**Trn Tartan protein in Drosophila melanogaster**

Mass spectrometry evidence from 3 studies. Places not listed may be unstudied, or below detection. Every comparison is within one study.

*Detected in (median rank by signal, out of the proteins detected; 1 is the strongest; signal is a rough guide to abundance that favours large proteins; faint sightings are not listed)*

- midgut: rank 1100 of 2400 (1 study)
- whole body: rank 1600 of 3100 (1 study)
- head: rank 2400 of 5300 (1 study)